Saccharomyces cerevisiae DUS1 – tRNA-dihydrouridine(16/17) synthase [NAD(P)(+)]

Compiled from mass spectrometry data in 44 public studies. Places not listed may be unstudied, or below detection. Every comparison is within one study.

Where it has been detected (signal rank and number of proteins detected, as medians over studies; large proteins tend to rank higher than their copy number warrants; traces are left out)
* cultured cells; no. 1900 of 3600 (41 studies, middle half 1500 to 2200)

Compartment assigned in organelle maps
* nucleus; yeast cells

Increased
* Zeocin vs untreated, in wild-type cells — chromatin fraction of alpha-factor G1-arrested Saccharomyces cerevisiae cells — 1.4× (n=3)
* 42 °C for 60 min vs 25 °C, Hsf1-depleted Msn2/4-deleted cells — Saccharomyces cerevisiae cells — 3.2× (n=3)
* 2 h recovery vs YPE growth, wild type — Saccharomyces cerevisiae cells — 1.9× (n=3)
* 37 °C vs 23 °C in wild type — mitochondria isolated from Saccharomyces cerevisiae YPH499 cells — 1.9× (n=4)

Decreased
* tunicamycin (4 h) vs untreated — wild-type Saccharomyces cerevisiae cells grown in SCD medium — 3.9× (n=4)
* tunicamycin (4 h) vs untreated, in rpn4 deletion cells — wild-type Saccharomyces cerevisiae cells grown in SCD medium — 2.8× (n=4)
* nitrogen limitation (C/N 30) vs carbon limitation — Saccharomyces cerevisiae chemostat cultures at dilution rate 0.2 per hour — 1.5× (n=2)
* nitrogen limitation (C/N 50) vs carbon limitation — Saccharomyces cerevisiae chemostat cultures at dilution rate 0.2 per hour — 1.7× (n=2)
* nitrogen limitation (C/N 115) vs carbon limitation — Saccharomyces cerevisiae chemostat cultures at dilution rate 0.2 per hour — 1.7× (n=2)
* 8 mM DTT (2 h) vs untreated — whole-cell homogenate of Saccharomyces cerevisiae (strain SSY122) cells grown in SCD medium — 1.5× (n=3)
* 2 ug/ml tunicamycin (3 h) vs untreated — whole-cell homogenate of Saccharomyces cerevisiae (strain SSY122) cells grown in SCD medium — 2.5× (n=3)
* Sam37 S194E,S199E,T201E phosphomimetic mutant vs wild type, both at 37 °C — mitochondria isolated from Saccharomyces cerevisiae YPH499 cells — 2.1× (n=4)